**XP_003135546.1 (isocitrate dehydrogenase), Sus scrofa**

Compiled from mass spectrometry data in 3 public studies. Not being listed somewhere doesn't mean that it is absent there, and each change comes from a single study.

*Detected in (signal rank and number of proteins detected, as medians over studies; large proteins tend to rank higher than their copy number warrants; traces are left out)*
- skeletal muscle (thigh): no. 330 of 1700 (1 study)
- heart: no. 300 of 1300 (2 studies, 220 to 380)
- skeletal muscle (upper arm): no. 340 of 1600 (1 study)
- skeletal muscle: no. 440 of 1800 (2 studies, 370 to 520)
- biceps femoris muscle: no. 330 of 910 (1 study)
- triceps brachii muscle: no. 370 of 950 (1 study)
- muscle satellite cells: no. 1300 of 2700 (1 study)

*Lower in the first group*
- DMD exon 52 deletion vs wild type, younger than 1 week [skeletal muscle of domestic pigs]: 2.4× (n=4)